## Staphylococcus aureus SAOUHSC_02604 – SDR family oxidoreductase [Q2FVT8]

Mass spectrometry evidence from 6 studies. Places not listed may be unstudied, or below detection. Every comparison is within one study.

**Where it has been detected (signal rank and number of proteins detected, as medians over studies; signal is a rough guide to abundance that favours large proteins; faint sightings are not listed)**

- cultured cells  rank 880 of 1400 (5 studies, 300 to 970)

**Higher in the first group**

- A549 cell infection environment vs TSB medium — ciprofloxacin-resistant Staphylococcus aureus (strain NCTC 8325 background) — 4.9x (n=3)

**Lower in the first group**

- ciprofloxacin-resistant vs ciprofloxacin-sensitive strain, both in TSB medium — ciprofloxacin-resistant Staphylococcus aureus (strain NCTC 8325 background) vs ciprofloxacin-sensitive Staphylococcus aureus (strain NCTC 8325 background) — 3.9x (n=3)
- monensin-resistant mutant 1 vs susceptible parent strain — Staphylococcus aureus USA300 JE2 strains grown in Mueller-Hinton broth — 1.5x (n=2)
- monensin-resistant mutant 2 vs susceptible parent strain — Staphylococcus aureus USA300 JE2 strains grown in Mueller-Hinton broth — 15x (n=2)
- monensin-resistant mutant 4 vs susceptible parent strain — Staphylococcus aureus USA300 JE2 strains grown in Mueller-Hinton broth — 22x (n=2)
- 3.13 µM I16 vs DMSO, exponential phase — Staphylococcus aureus NCTC 8325 cultures in exponential growth phase — 2.3x (n=3)